== Effect of SARS-CoV-2 Orf9b expression on the proteome of TOM70-knockdown human HEK293 cells ==

HEK293 cells with reduced levels of TOM70 were made to express HA-tagged Orf9b from SARS-CoV-2 and compared with mock cells of the same background, all grown on glucose medium. TOM70 is a receptor of the outer mitochondrial membrane translocase that helps bring nuclear-encoded proteins, especially carrier proteins, into mitochondria. Orf9b binds TOM70 and is thought to interfere with its functions, including mitochondrial protein import and antiviral signalling.

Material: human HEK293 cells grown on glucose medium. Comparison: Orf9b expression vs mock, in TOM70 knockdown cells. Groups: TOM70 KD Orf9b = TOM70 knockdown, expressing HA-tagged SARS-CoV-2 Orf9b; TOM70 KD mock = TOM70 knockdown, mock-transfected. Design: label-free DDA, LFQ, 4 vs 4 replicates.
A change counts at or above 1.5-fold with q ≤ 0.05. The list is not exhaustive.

Of 3425 proteins tested, none was higher and 49 lower in “TOM70 KD Orf9b” than in “TOM70 KD mock”.

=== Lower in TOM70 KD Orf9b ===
* MRPL37, Large ribosomal subunit protein mL37 | 2.1×, 3/3 agree
* MTCH2, Mitochondrial carrier homolog 2 | 2.1×, 4/4 agree
* SFXN1, Sideroflexin-1 | 2×, 4/4 agree
* PCNA, Proliferating cell nuclear antigen | 1.5×, 4/4 agree

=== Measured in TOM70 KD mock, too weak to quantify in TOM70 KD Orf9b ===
* NCOR1, Nuclear receptor corepressor 1 | 4/4 replicates
* NDUFB5, NADH dehydrogenase [ubiquinone] 1 beta subcomplex subunit 5, mitochondrial | 4/4 replicates
* SLC4A1AP, Kanadaptin | 4/4 replicates
* MRPL15, Large ribosomal subunit protein uL15m | 4/4 replicates
* MRPL16, Large ribosomal subunit protein uL16m | 4/4 replicates
* PPHLN1, Periphilin-1 | 4/4 replicates
* MRPL23, Large ribosomal subunit protein uL23m | 4/4 replicates
* COQ9, Ubiquinone biosynthesis protein COQ9, mitochondrial | 4/4 replicates
* SEPTIN6, Septin-6 | 4/4 replicates
* CAP2, Adenylyl cyclase-associated protein 2 | 4/4 replicates
* YEATS4, YEATS domain-containing protein 4 | 4/4 replicates
* MRPL27, Large ribosomal subunit protein bL27m | 4/4 replicates
* ZCCHC3, Zinc finger CCHC domain-containing protein 3 | 4/4 replicates
* MPC2, Mitochondrial pyruvate carrier 2 | 4/4 replicates
* ABHD11, sn-1-specific diacylglycerol lipase ABHD11 | 4/4 replicates
* UBE2H, Ubiquitin-conjugating enzyme E2 H | 4/4 replicates
* DHRS7B, Dehydrogenase/reductase SDR family member 7B | 4/4 replicates
* STAT5B/STAT5A, Signal transducer and activator of transcription 5B | 4/4 replicates
* C1orf198, Uncharacterized protein C1orf198 | 4/4 replicates
* TTC38, Tetratricopeptide repeat protein 38 | 4/4 replicates
* TOLLIP, Toll-interacting protein | 4/4 replicates
* UIMC1, BRCA1-A complex subunit RAP80 | 4/4 replicates
* MTMR1, Phosphatidylinositol-3-phosphate phosphatase MTMR1 | 4/4 replicates
* BMI1, Polycomb complex protein BMI-1 | 4/4 replicates
* COMMD3, COMM domain-containing protein 3 | 4/4 replicates
* POLRMT, DNA-directed RNA polymerase, mitochondrial | 4/4 replicates
* TOM1, Target of Myb1 membrane trafficking protein | 4/4 replicates
* RNF113A, E3 ubiquitin-protein ligase RNF113A | 4/4 replicates
* ANLN, Anillin | 4/4 replicates
* SYNJ2BP, Synaptojanin-2-binding protein | 4/4 replicates
* MGMT, Methylated-DNA--protein-cysteine methyltransferase | 4/4 replicates
* PIP4K2B, Phosphatidylinositol 5-phosphate 4-kinase type-2 beta | 4/4 replicates
* ZC3H7A, Zinc finger CCCH domain-containing protein 7A | 4/4 replicates
* CRELD2, Protein disulfide isomerase CRELD2 | 4/4 replicates
* ITPK1, Inositol-tetrakisphosphate 1-kinase | 4/4 replicates
* SLC25A20, Mitochondrial carnitine/acylcarnitine carrier protein | 4/4 replicates
* EML1, Echinoderm microtubule-associated protein-like 1 | 4/4 replicates
* NAGK, N-acetyl-D-glucosamine kinase | 4/4 replicates
* MKLN1, Muskelin | 4/4 replicates
* SLAIN2, SLAIN motif-containing protein 2 | 4/4 replicates
* BRD1, Bromodomain-containing protein 1 | 4/4 replicates
* GDPD1, Lysophospholipase D GDPD1 | 4/4 replicates
* AGAP3, Arf-GAP with GTPase, ANK repeat and PH domain-containing protein 3 | 4/4 replicates
* MRPL51, Large ribosomal subunit protein mL51 | 4/4 replicates
* YBEY, Endoribonuclease YbeY | 4/4 replicates

Many of the proteins that drop with Orf9b are mitochondrial: several large-subunit mitochondrial ribosomal proteins (mL37, uL15m, uL16m, uL23m, bL27m), the carrier homolog MTCH2, sideroflexin-1, the complex I subunit NDUFB5 and COQ9. This fits impaired delivery of proteins into mitochondria. The viral protein was not in the human sequence database searched, so its own level was not measured.